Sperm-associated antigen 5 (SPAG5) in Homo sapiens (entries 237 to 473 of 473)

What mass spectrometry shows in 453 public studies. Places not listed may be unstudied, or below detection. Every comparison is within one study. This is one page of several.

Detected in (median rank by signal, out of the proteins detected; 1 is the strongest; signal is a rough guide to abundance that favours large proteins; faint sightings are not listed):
  VCaP cells [no. 4500 of 7100 (1 study)]
  KM12C cells [no. 4400 of 6800 (1 study)]
  MAST109 cells [no. 5100 of 8700 (1 study)]
  cervical squamous cell carcinoma cells [no. 4400 of 6300 (1 study)]
  EBC-1 cells [no. 4700 of 7100 (1 study)]
  Mast97 cells [no. 5200 of 8700 (1 study)]
  SK-MEL-2 cells [no. 4600 of 6600 (1 study)]
  LNCaP AI cells [no. 4600 of 6700 (1 study)]
  placenta barrier model [no. 5000 of 7200 (1 study)]
  MCF7 and T47D cells [no. 5100 of 7400 (1 study)]
  HepG2 cells [no. 5500 of 8300 (4 studies, 4400 to 5900)]
  Caco-2 cells (Homo sapiens with Severe acute respiratory syndrome coronavirus 2) [no. 5100 of 7400 (1 study)]
  HMy2.C1R cells [no. 5300 of 7700 (1 study)]

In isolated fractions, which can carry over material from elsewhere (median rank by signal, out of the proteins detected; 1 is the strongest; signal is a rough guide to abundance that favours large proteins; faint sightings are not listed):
  HAP1 cells, nucleus [no. 320 of 2400 (1 study)]
  fibroblasts, cytosol (Homo sapiens with Murine respirovirus) [no. 830 of 5900 (1 study)]
  fibroblasts, cytosol [no. 860 of 6100 (1 study)]
  fibroblasts, organelles (Homo sapiens with Murine respirovirus) [no. 1100 of 6700 (1 study)]
  fibroblasts, organelles [no. 1100 of 6700 (1 study)]
  K562 cells, NP-40-soluble fraction [no. 1100 of 5400 (1 study)]
  Huh7 cells, cytoplasm [no. 1300 of 5700 (1 study)]
  fibroblasts, nucleus [no. 2000 of 6600 (1 study)]

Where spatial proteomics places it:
  nucleus [U2OS cells, CFBE41o- cells]
  microtubule cytoskeleton [HEK293 cells]
  nucleus/chromatin [U2OS cells]

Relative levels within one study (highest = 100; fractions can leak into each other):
  HCC1954 cells 100, SK-BR-3 cells 77, HCC1937 cells 69, BT-549 cells 67, down to MCF7 cells 41
  induced pluripotent stem cells 100, embryoid bodies 61, foreskin fibroblasts 53
  embryonic stem cells 100, foreskin fibroblasts 69, embryoid bodies 54
  THP-1 cells 100, SD-1 cells 50, NB4 cells 48, RS4;11 cells 47, down to MOLM-13 cells 4
  SK-MEL-1 cells 100, SH-4 cells 38, SK-MEL-3 cells 38, RPMI-7951 cells 26, down to A375 cells 16
  COR-L24 cells 100, SU.86.86 cells 51, KYSE-270 cells 38, TT cells 33
  Jurkat cells 100, HEK293T cells 94, CAL-33 cells 63, SK-N-AS cells 18
  vertebra 100, pelvis 44
  HLE cells 100, HLF cells 95, Huh7 cells 58, PH5CH hepatocytes 47, down to HepG2 cells 8
  NCI-H1975 cells 100, BLM cells 77, K562 cells 75, NCI-H2030 cells 60, down to MCF7 cells 19
  MIA PaCa-2 cells 100, PANC-1 cells 54, SW1990 cells 39, Panc 10.05 cells 22, down to AsPC-1 cells 3
  K562 cells 100, U2OS cells 46, A549 cells 18, HEK293 cells 15, down to LNCaP cells 3
  HLE cells 100, HLF cells 94, Huh7 cells 58, PH5CH cells 47, down to HepG2 cells 8
  fractions of neural stem cells: cytosol 100, whole 75, nucleus 44
  K562 cells 100, NOMO-1 cells 44, MOLM-16 cells 40
  fractions of HEK293T cells: whole 100, microsomes 75, REEP5-positive ER membrane vesicles 45
  fractions of HEK293T cells: whole 100, microsomes 71, SEC61b-positive ER membrane vesicles 57

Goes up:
  nsp15 K290A EndoU mutant vs wild-type SARS-CoV-2 (72 h) — human stem cell-derived lung alveolar type II epithelial cells — quantified only in K290A 72h (n=3)
  EBV infection (2 days) vs uninfected — primary B cells isolated from human peripheral blood and cultured — 2× (n=3)
  EBV infection (4 days) vs uninfected — primary B cells isolated from human peripheral blood and cultured — 18× (n=3)
  EBV infection (7 days) vs uninfected — primary B cells isolated from human peripheral blood and cultured — 15× (n=3)
  EBV infection (14 days) vs uninfected — primary B cells isolated from human peripheral blood and cultured — 13× (n=3)
  EBV infection (28 days) vs uninfected — primary B cells isolated from human peripheral blood and cultured — 12× (n=3)
  BRG1 knockout after 8 months vs early time point — human HCT116 colorectal cancer cells — 1.5× (n=2)
  OX40L overexpression vs wild type — human HEK293T cells — quantified only in OX40L cells (n=4)
  chronic heat stress 39 °C for 1 day vs 37 °C, wild type — human HEK293T cells — 1.9× (n=3)
  MG132 vs DMSO in complete medium — human HEK293T cells — 2× (n=4)
  MLN4924 vs DMSO in complete medium — human HEK293T cells — 1.7× (n=4)
  MG132 (from 2 h after infection) vs no MG132, in vaccinia virus infection at 12 h — human HFFF-TERT fibroblasts — 1.3× (n=3)
  NCGC-6782 (1 µM, 24 h) vs DMSO — human HT-1080 cells — 2× (n=4)
  10 h (G2) vs 0 h after release from palbociclib arrest — human hTERT-RPE-1 cells synchronised with palbociclib — 1.7× (n=2)
  15 h (M/early G1) vs 0 h after release from palbociclib arrest — human hTERT-RPE-1 cells synchronised with palbociclib — 2.3× (n=2)
  FAM134A/B/C, TEX264 and CCPG1 quintuple knockout vs wild type — day-12 induced neurons derived from human H9 embryonic stem cells — 1.3× (n=3)
  pitavastatin plus GGPP vs pitavastatin alone, in BRAF-inhibitor resistant cells — human K029A melanoma cells — 1.7× (n=3)
  PUM2 siRNA vs non-targeting siRNA — human KGN granulosa tumor cells — 2.8× (n=3)
  large cell carcinoma vs adenocarcinoma — early-stage non-small cell lung cancer tumours — 1.4× (n=22)
  large cell neuroendocrine carcinoma vs adenocarcinoma — early-stage non-small cell lung cancer tumours — 1.7× (n=10)
  actinomycin D (18 h) vs untreated — human MDA-MB-231 breast cancer cells — 2.8× (n=5)
  CX-5461 (18 h) vs untreated — human MDA-MB-231 breast cancer cells — 2.6× (n=5)
  BMH-21 (18 h) vs untreated — human MDA-MB-231 breast cancer cells — 1.7× (n=5)
  MDA-MB-231 triple-negative breast cancer cells vs non-tumorigenic MCF-10A cells — human MDA-MB-231 breast cancer cells vs human MCF-10A breast epithelial cells — 3.1× (n=9)
  talazoparib (50 nM, 48 h) vs DMSO — human MEL202 uveal melanoma cells with SF3B1 R625G mutation — 1.3× (n=3)
  doxycycline-induced EWSR1-FLI1 knockdown vs untreated — human MHH-ES-1 Ewing sarcoma cells with doxycycline-inducible EWSR1-FLI1 shRNA — 3.2× (n=3)
  wheldone (1 µM, 24 h) vs DMSO — human OVCAR3 ovarian cancer cells — 1.6× (n=3)
  JNJ-64619178 plus indisulam (96 h) vs DMSO — human PSN1 pancreatic cancer cells — 1.7× (n=8)
  500 nM decitabine vs untreated — human SKOV3-IP1 ovarian cancer cells — 1.7× (n=3)
  MZ1-resistant vs parental — human SUM159 breast cancer cells — 1.7× (n=4)
  10 µM ALGERNON (72 h) vs untreated — human U251 glioblastoma cells — 2.2× (n=3)
  DYRK1A knockdown (doxycycline 72 h) vs same cells without doxycycline — human U251 glioblastoma cells carrying doxycycline-inducible shRNA — 2.5× (n=3)
  temozolomide for 21 days vs untreated — human U251 glioblastoma cells under continuous temozolomide treatment — 1.6× (n=5)
  CPSF6 knockdown vs non-silencing control, both at 32 °C — human U-2 OS osteosarcoma cells — 2.6× (n=4)
  32 °C vs 37 °C in CPSF6 knockdown cells — human U-2 OS osteosarcoma cells — 4.2× (n=4)

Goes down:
  6 Gy irradiation (48 h) vs untreated, in PBRM1 knockout cells — human 1BR3-hTERT immortalized fibroblasts — 2.6× (n=2)
  PeS-9 (4 µM, 4 h) vs DMSO vehicle — human 22Rv1 prostate cancer cells — 1.6× (n=3)
  vemurafenib (24 h) vs untreated — human A375 melanoma cells — 2× (n=3)
  riboflavin-deficient vs 1 µM riboflavin medium, 144 h — human A375 melanoma cells — 2.3× (n=5)
  gefitinib (48 h) vs untreated, both with control siRNA — human A431 epidermoid carcinoma cells — 1.6× (n=3)
  PR8 wild-type influenza A virus infection vs mock — human A549 cells — 2.6× (n=6)
  PR8 virus with NS1 F103/M106 infection vs mock — human A549 cells — 2.1× (n=6)
  influenza A virus infection (18 h) vs mock — human A549 cells — 1.9× (n=3)
  cisplatin vs dimethylformamide vehicle — human A549 lung carcinoma cells — 3.1× (n=5)
  tubercidin vs DMSO, SARS-CoV infected — human A549-ACE2 cells — 2.8× (n=4)
  tubercidin vs DMSO, SARS-CoV-2 infected — human A549-ACE2 cells — 3× (n=4)
  SARS-CoV-2 infection (24 h) vs uninfected — human A549-ACE2 cells — 1.3× (n=2)
  LPS (24 h) vs untreated — differentiated polarized monolayers of human ARPE-19 cells — 1.3× (n=3)
  20 µM E2 vs untreated — human BT474 breast cancer cells — 3× (n=4)
  cortical organoids (IDMA medium) vs undifferentiated iPSCs — 10-week cortical organoids differentiated from human induced pluripotent stem cells vs human induced pluripotent stem cells (UCLiOO017-A-1 line) — quantified only in iPSC (n=3)
  p62 knockdown vs control shRNA — cultured human cancer cells carrying mutant p53 R273H — 2.2× (n=2)
  p53 and p62 double knockdown vs control shRNA — cultured human cancer cells carrying mutant p53 R273H — 1.9× (n=2)
  LIN28B siRNA vs non-targeting control siRNA — human Daoy medulloblastoma cells — 1.7× (n=3)
  14 days of differentiation (PBS) vs undifferentiated — human neural stem cells differentiated in culture for 14 days vs human neural stem cells in culture — 1.6× (n=3)
  GC7 vs untreated — human DU145 prostate cancer cells — 1.5× (n=3)
  embryoid bodies vs iPSCs — embryoid bodies differentiated from human hi12 iPSCs vs human hi12 induced pluripotent stem cells — 1.6× (n=3)
  embryoid body differentiation vs undifferentiated stem cells — embryoid bodies differentiated from human HS980 embryonic stem cells vs human HS980 embryonic stem cells — 1.8× (n=3)
  orthochromatic stage vs polychromatophilic stage — FACS-sorted erythroid cells from in vitro differentiation of human CD34+ hematopoietic stem and progenitor cells — 2.6× (n=4)
  5 µM FRB44 vs untreated — patient-derived GNS166 glioma stem cells cultured as adherent neural stem cell cultures — 3.1× (n=4)
  5 µM FRB56 vs untreated — patient-derived GNS166 glioma stem cells cultured as adherent neural stem cell cultures — 2.8× (n=4)
  YRDC knockdown vs control knockdown, both in high threonine medium — human GSC456 glioblastoma stem cells — 2.6× (n=4)
  gefitinib-resistant HCC827/GR vs parental HCC827 — human HCC827 lung adenocarcinoma cells — 3.1× (n=3)
  indisulam (24 h) vs DMSO — human HCT116 cells — 1.6× (n=6)
  BI03058451 (1 µM, 24 h) vs DMSO — human HEK293 cells — 1.6× (n=3)
  cycloheximide (100 µg/ml, 24 h) vs DMSO — human HEK293 cells — 1.7× (n=3)
  CC-885 (1 µM, 24 h) vs DMSO — human HEK293 cells — 1.6× (n=3)
  cysteine-free medium vs complete medium (24 h) — human HEK293T cells — 1.6× (n=4)
  MVA infection with cytosine arabinoside (18 h) vs mock-infected — human HFFF-TERT telomerase-immortalised foreskin fibroblasts — 1.3× (n=2)
  CD44 siRNA knockdown vs control — human Hs578T breast cancer cells — 1.4× (n=3)
  PHD2 and GSTP1 double knockout vs control — human HT29 colorectal cancer cells — 3.6× (n=3)
  10 mM FAC with copper vs untreated — human Huh7 hepatoma cells — 1.6× (n=4)
  Zika virus infection vs mock, in empty-vector control cells — human Huh7.5 hepatoma cells transduced with lentivirus — 12× (n=4)
  dengue virus 2 infection vs mock, in empty-vector control cells — human Huh7.5 hepatoma cells transduced with lentivirus — 9.8× (n=5)
  replicative senescent vs proliferative — NP-40-insoluble fraction of human IMR90 lung fibroblasts — 2.3× (n=4)
  replicative senescent vs proliferative, both ATP-supplemented — NP-40-insoluble fraction of human IMR90 lung fibroblasts — 2.6× (n=4)
  replicative senescent vs proliferative — NP-40-soluble fraction of human IMR90 lung fibroblasts — 2.4× (n=4)
  replicative senescent vs proliferative, both ATP-supplemented — NP-40-soluble fraction of human IMR90 lung fibroblasts — 2.2× (n=4)
  replicative senescent vs proliferative — total lysate of human IMR90 lung fibroblasts — 2.3× (n=4)
  Inflachromene (5 days) vs untreated — proliferative early-passage human IMR90 lung fibroblasts — quantified only in untreated (n=3)
  serum starvation (0.01% FBS, 1 day) vs complete medium — proliferative early-passage human IMR90 lung fibroblasts — 8.5× (n=3)
  hydrogen peroxide (2 h, lysed 24 h later) vs untreated — proliferative early-passage human IMR90 lung fibroblasts — 2× (n=3)
  replicative senescence vs proliferative cells — human IMR90 lung fibroblasts — 1.8× (n=4)
  Ngn2-induced neurons (18 days) vs hiPSCs — human hiPSC-derived Ngn2-induced neurons vs human hiPSCs — 21× (n=2)
  day 2 vs day 0 of neuronal differentiation — H9 human embryonic stem cells differentiating into induced neurons by NGN2 induction — 1.4× (n=2)
  day 4 vs day 0 of neuronal differentiation — H9 human embryonic stem cells differentiating into induced neurons by NGN2 induction — 2.8× (n=2)
  day 6 vs day 0 of neuronal differentiation — H9 human embryonic stem cells differentiating into induced neurons by NGN2 induction — 2.6× (n=2)
  day 8 vs day 0 of neuronal differentiation — H9 human embryonic stem cells differentiating into induced neurons by NGN2 induction — 3.3× (n=2); this study has 2 more such comparisons
  day 7 of neuronal induction vs undifferentiated iPSCs — human iPSC-derived cells carrying doxycycline-inducible NGN2, cultured feeder-free — quantified only in iPSC (n=3)
  day 14 of neuronal induction vs undifferentiated iPSCs — human iPSC-derived cells carrying doxycycline-inducible NGN2, cultured feeder-free — quantified only in iPSC (n=3)
  day 60 vs day 5 of maturation, cTnC D65A mutant — human iPSC-derived cardiomyocytes — quantified only in D65A day 5 (n=3)
  day 17 of differentiation vs day 0 — human induced pluripotent stem cells differentiated into keratinocytes in culture — 5.5× (n=5)
  day 3 of neuronal differentiation vs undifferentiated iPSCs — human KOLF2.1J iPSCs differentiated into neurons in culture — 1.7× (n=5)
  day 7 of neuronal differentiation vs undifferentiated iPSCs — human KOLF2.1J iPSCs differentiated into neurons in culture — 5.5× (n=5)
  day 10 of neuronal differentiation vs undifferentiated iPSCs — human KOLF2.1J iPSCs differentiated into neurons in culture — 2.5× (n=5)
  day 14 of neuronal differentiation vs undifferentiated iPSCs — human KOLF2.1J iPSCs differentiated into neurons in culture — 2.8× (n=5); this study has 2 more such comparisons
  day 5 vs day 0 of doxycycline-induced NGN3 differentiation — human NGN3-inducible iPSC-derived neurons (NGN3m line) differentiated in culture — quantified only in Day 0 (n=3)
  day 5 vs day 3 of doxycycline-induced NGN3 differentiation — human NGN3-inducible iPSC-derived neurons (NGN3m line) differentiated in culture — quantified only in Day 3 (n=3)
  day 4 of differentiation vs day 0 iPSCs — human Ff-I01 iPSCs differentiated into hepatocyte-like cells in 2D culture — 2.5× (n=2)
  day 7 of differentiation vs day 0 iPSCs — human Ff-I01 iPSCs differentiated into hepatocyte-like cells in 2D culture — 2.3× (n=3)
  day 9 of differentiation vs day 0 iPSCs — human Ff-I01 iPSCs differentiated into hepatocyte-like cells in 2D culture — 2.1× (n=3)
  day 11 of differentiation vs day 0 iPSCs — human Ff-I01 iPSCs differentiated into hepatocyte-like cells in 2D culture — 2.1× (n=3); this study has 2 more such comparisons
  pitavastatin (24 h) vs DMSO, in BRAF-inhibitor resistant cells — human K029A melanoma cells — 1.9× (n=3)
  pitavastatin (24 h) vs DMSO, in LacZ-expressing cells — chronically BRAF-inhibitor adapted human K029A melanoma cells — 1.4× (n=3)
  PMA vs untreated, in SNORD127-inactivated cells — human K562 cells with SNORD127 gene inactivated — 2.7× (n=3)
  PMA vs untreated, in SNORD98-inactivated cells — human K562 cells with SNORD98 gene inactivated — 2.4× (n=4)
  PMA vs untreated, in SNORD91A-inactivated cells — human K562 cells with SNORD91A gene inactivated — 3.8× (n=4)
  imatinib-resistant ImR vs parental K562, both drug-free — human K562 chronic myeloid leukemia cells and their imatinib-resistant derivative ImR — 1.6× (n=4)
  differentiation day 1 (24 h) vs proliferating myoblasts (day -1) — immortalized human KM155C25 skeletal muscle satellite cells — 2.5× (n=3)
  differentiation day 2 (48 h) vs proliferating myoblasts (day -1) — immortalized human KM155C25 skeletal muscle satellite cells — 3.6× (n=3)
  differentiation day 3 (72 h) vs proliferating myoblasts (day -1) — immortalized human KM155C25 skeletal muscle satellite cells — 4.3× (n=3)
  differentiation day 4 (96 h) vs proliferating myoblasts (day -1) — immortalized human KM155C25 skeletal muscle satellite cells — 4.6× (n=3)
  10 nM R1881 vs ethanol vehicle — human LNCaP cells grown in charcoal-stripped serum medium — 6× (n=3)
  compound T (48 h) vs DMSO — human LNCaP cells — 2.3× (n=3)
  day 15 of differentiation vs day 0, wild type — human LUHMES cells differentiated towards neurons in culture — quantified only in WT day 0 (n=3)
  tamoxifen-resistant (TAMR) vs parental, both serum-starved and unstimulated — human MCF7 breast cancer cells — 1.5× (n=3)
  long-term estrogen-deprived (LTED) cells in their own estrogen-free medium vs parental cells in normal medium — human MCF7 breast cancer cells — 2.5× (n=3)
  tamoxifen-resistant (TAMR) cells with 4-hydroxytamoxifen vs parental cells in normal medium — human MCF7 breast cancer cells — 1.8× (n=3)
  long-term estrogen deprivation vs parental regular medium — human MCF7 breast cancer cells — 2.6× (n=3)
  palbociclib (7 days) vs DMSO, in serum-containing medium — human MDA-MB-231 breast cancer cells — 1.7× (n=2)
  palbociclib (7 days) vs DMSO, serum-free medium for the last 24 h — human MDA-MB-231 breast cancer cells — 1.5× (n=3)
  doxycycline-induced CTTN knockdown vs uninduced — Mel-167 circulating melanoma tumor cell line with doxycycline-inducible CTTN shRNA — 3.4× (n=3)
  JPH203 vs untreated — human MIA PaCa-2 pancreatic cancer cells — 1.8× (n=3)
  palbociclib (24 h) vs DMSO — human MM.1S multiple myeloma cells — 1.9× (n=2)
  YKL-06-102 (24 h) vs DMSO — human MM.1S multiple myeloma cells — 1.7× (n=2)
  dexamethasone vs solvent control — human MM1.S multiple myeloma cells — 1.7× (n=4)
  E14 (1 µM, 18 h) vs DMSO — human MM.1S multiple myeloma cells — 3.3× (n=4)
  100 nM crenolanib vs DMSO control — human MOLM-14 acute myeloid leukemia cells — 1.4× (n=3)
  doxycycline-induced CDS2 knockout vs DMSO vehicle — human MP41 uveal melanoma cells expressing Cas9 with a doxycycline-inducible CDS2 sgRNA — 1.4× (n=3)
  ALKAL2 with lorlatinib vs ALKAL2 alone, 24 h — human NB1 neuroblastoma cells — 2× (n=2)
  IFN-γ (48 h) vs no IFN-γ, both with negative control siRNA — human NCI-H1944 lung adenocarcinoma cells — 1.5× (n=3)
  IFN-γ (48 h) vs no IFN-γ, both with PTP4A1 siRNA — human NCI-H1944 lung adenocarcinoma cells — 1.8× (n=3)
  DOT1L inhibitor plus EZH2 inhibitor vs DMSO — human OCI-Ly18 diffuse large B cell lymphoma cells — 1.6× (n=4)
  doxycycline-induced CDS2 knockout vs DMSO vehicle — human OMM2.5 uveal melanoma cells expressing Cas9 with a doxycycline-inducible CDS2 sgRNA — 3.2× (n=3)
  RMC-7977 (24 h) vs DMSO — human PANC-1 pancreatic cancer cells — 1.7× (n=3)
  RMC-7977 (168 h) vs DMSO — human PANC-1 pancreatic cancer cells — 2.4× (n=3)
  sotorasib (5 days) vs DMSO — human pancreatic ductal adenocarcinoma cells — 1.8× (n=3)
  day 59 duct-like organoids vs day 13 pancreatic progenitors — pancreatic cells differentiated in vitro from human embryonic stem cell line HUES8 — 2.4× (n=3)
  compound T (48 h) vs DMSO — human PC3 cells — 2.8× (n=3)
  doxycycline-induced EWSR1-FLI1 knockdown vs untreated — human POE Ewing sarcoma cells with doxycycline-inducible EWSR1-FLI1 shRNA — 1.7× (n=3)
  ZNF217 knockout vs wild type — human RC-K8 lymphoma cell clones — 1.4× (n=4)
  day 3 vs day 0 of neuronal induction, 2D culture — human ReNcell neural stem cells differentiated into neurons — 11× (n=2)
  day 18 vs day 0 of neuronal induction, 2D culture — human ReNcell neural stem cells differentiated into neurons — 5.3× (n=2)
  day 3 vs day 0 of neuronal induction, 3D culture — human ReNcell neural stem cells differentiated into neurons — 2.7× (n=2)
  day 8 vs day 0 of neuronal induction, 3D culture — human ReNcell neural stem cells differentiated into neurons — 1.7× (n=2)
  day 18 vs day 0 of neuronal induction, 3D culture — human ReNcell neural stem cells differentiated into neurons — 1.8× (n=2)
  FT671 vs DMSO, undifferentiated — human SH-SY5Y neuroblastoma cells — 1.9× (n=3)
  differentiation for 10 days vs undifferentiated, wild type — human SH-SY5Y neuroblastoma cells — 18× (n=3)
  10-fold excess cysteine vs complete medium (24 h) — human SKBR3 cells — 1.7× (n=3)
  DOT1L inhibitor plus EZH2 inhibitor vs DMSO — human SU-DHL-6 diffuse large B cell lymphoma cells — 1.7× (n=4)
  FB23-2 (8 µM, 24 h) vs DMSO — patient-derived SU-DIPGXIII diffuse midline glioma cells — quantified only in DMSO control (n=3)
  hypoxia vs normoxia, both at pH 6.4 — human SW1222 colorectal cancer cells — 2.2× (n=3)
  acidic pH 6.4 vs pH 7.4, both in hypoxia — human SW1222 colorectal cancer cells — 2× (n=3)
  SW620 vs SW480 cells — human SW620 colorectal adenocarcinoma cells vs human SW480 colorectal adenocarcinoma cells — 1.5× (n=3)
  Pladienolide B (1.5 nM, 48 h) vs untreated — human SW620 colorectal adenocarcinoma cells — 1.5× (n=3)
  2% DMSO vs N2B27 medium without DMSO — human naive pluripotent stem cells differentiated in 2D culture toward trophectoderm — 1.6×
  Nutlin-3a (24 h) vs DMSO, in parental cells — human U2OS osteosarcoma cells — 1.9× (n=10)
  Nutlin-3a (24 h) vs DMSO, in RFX7 knock-out cells — human U2OS osteosarcoma cells — 2.5× (n=10)
  100 mM ethanol for 48 h vs untreated — human VL-17A cells (HepG2 derivative overexpressing alcohol dehydrogenase and CYP2E1) — 1.9× (n=5)
  aging vs control — human WI-38 fibroblast cells — 2.5×

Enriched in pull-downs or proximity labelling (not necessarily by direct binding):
  N-terminally tagged ULK1 proximity labeling vs HA-miniTURBO-GFP — miniTURBO proximity-labeling pull-downs from human cells stably expressing HA-miniTURBO constructs — 2× (n=3)
  C-terminally tagged ULK1 proximity labeling vs HA-miniTURBO-GFP — miniTURBO proximity-labeling pull-downs from human cells stably expressing HA-miniTURBO constructs — 3.6× (n=3)
  PLK1-3HA pull-down vs control pull-down — anti-HA pull-downs from human cultured cells arrested in mitosis with nocodazole and treated with BI-2536 — 18× (n=6)
  3xHA-CLUH IP vs mock IP — anti-HA immunoprecipitates from human HCT116 cells — quantified only in 3xHA-CLUH IP (n=3)
  BioID2-CLUH vs GFP-BioID2 — streptavidin pull-downs of biotinylated proteins from human HCT116 cells — 240× (n=3)
  RNPS1 RRM-TurboID vs NLS-TurboID control — streptavidin pull-downs of biotinylated proteins from human HEK293 Flp-In T-REx cells expressing FLAG-TurboID constructs — quantified only in RNPS1 RRM (n=4)
  TurboID-SCAPER pull-down vs untagged cells, both with combretastatin A4 — streptavidin pull-downs of biotinylated proteins from human Flp-In T-REx HEK293 cells — 3.1× (n=2)
  wild-type TTP-APEX2 pull-down vs GFP-APEX2 pull-down — streptavidin pull-downs of APEX2-labelled proteins from human HEK293 cells expressing APEX2-fused constructs — 2.2× (n=3)
  PSMC2-BirA* pull-down vs BirA* alone — streptavidin pull-downs from human HEK293T (Flp-In T-REx 293) cells with tetracycline-induced expression of the biotin ligase BirA*, grown with biotin — 4.6× (n=4)
  wild-type TTP-APEX2 pull-down vs GFP-APEX2 control — streptavidin pull-downs of APEX2-labelled proteins from doxycycline-induced human HEK293T cells expressing APEX2 fusion constructs — 2.7× (n=3)
  TTP zinc-finger mutant-APEX2 pull-down vs GFP-APEX2 control — streptavidin pull-downs of APEX2-labelled proteins from doxycycline-induced human HEK293T cells expressing APEX2 fusion constructs — 2.4× (n=3)
  EV RNA-tagged pull-down vs control, 1 h co-incubation — RNA-binding protein pull-downs from human Jurkat T cells co-incubated with EVs from RBE cells — 2.4× (n=3)
  EV RNA-tagged pull-down vs control, 3 h co-incubation — RNA-binding protein pull-downs from human Jurkat T cells co-incubated with EVs from RBE cells — 9.9× (n=3)
  EV RNA-tagged pull-down vs control, 5 h co-incubation — RNA-binding protein pull-downs from human Jurkat T cells co-incubated with EVs from RBE cells — 8.6× (n=3)
  HILPDA-TurboID pull-down vs NES-TurboID pull-down — streptavidin pull-downs from human RCC4 clear cell renal carcinoma cells expressing TurboID fusions — 3.3× (n=2)

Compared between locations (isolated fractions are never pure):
  fibroblasts vs iPSCs — Homo sapiens — 1.9× lower (n=3)
  foreskin fibroblasts vs HS980 embryonic stem cells — Homo sapiens — 1.4× lower (n=3)
  immortalized HCMEC/D3 cells vs primary HBMVEC — Homo sapiens — 2.4× higher (n=3)
  microsomes vs cell lysate — human HEK293T cells expressing cleavable epitope-tagged REEP5 — 1.4× lower (n=3)
  microsomes vs cell lysate — human HEK293T cells expressing cleavable epitope-tagged SEC61b — 1.4× lower (n=3)
  HepG2 cells vs PH5CH hepatocytes — Homo sapiens — 6.3× lower (n=3)
  HLE cells vs PH5CH hepatocytes — Homo sapiens — 2× higher (n=3)
  HT-29 cells vs iPSCs — Homo sapiens — 1.6× lower (n=3)
  100,000 g pellet vs 10,000 g pellet — extracellular vesicles from conditioned medium of human Jurkat cells — 3.1× lower (n=3)
  nucleus vs whole cell input — human neural stem cells — 1.7× lower (n=4)
  nucleus vs cytosol — human neural stem cells — 2.2× lower (n=4)
  skull vs pelvis — Homo sapiens — 1.7× higher (n=15)

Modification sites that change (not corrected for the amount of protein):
  K41 acetylation (Q96R06): MS-275 (3 µM, 24 h) vs untreated — human HAP1 cells — 1.3× lower (n=3)
  K483 acetylation (Q96R06): MS-275 (3 µM, 24 h) vs untreated — human HAP1 cells — 1.4× lower (n=3)
  S12 phosphorylation (Q96R06): vvDD-IL2 vaccinia virus infection vs mock — human PANC-1 pancreatic carcinoma cells — 2× lower (n=4)
  S135 phosphorylation (Q96R06): USP7 inhibitor (2 h) vs untreated — human retinal pigment epithelial cells — 1.6× lower (n=3)
  S135 phosphorylation (Q96R06): USP7 inhibitor (4 h) vs untreated — human retinal pigment epithelial cells — 1.4× lower (n=2)
  S135 phosphorylation (Q96R06): okadaic acid vs untreated — human retinal pigment epithelial cells — 1.3× lower (n=3)
  S135 phosphorylation (Q96R06): DYRK1A(WT)-SFB overexpression vs parental — human RPE-1 retinal pigment epithelial cells — 3× lower (n=4)
  S135 phosphorylation (Q96R06): kinase-dead DYRK1A(K188R)-SFB vs wild-type DYRK1A-SFB overexpression — human RPE-1 retinal pigment epithelial cells — 3× higher (n=4)
  S135 phosphorylation (Q96R06): trametinib (1 µM, 2 h) vs DMSO — human WM239a melanoma cells stably expressing BRAF V600E — 2.5× lower (n=4)
  S249 phosphorylation (Q96R06): 10% serum (10 min) vs untreated — human DLD-1 cells — 18× higher (n=4)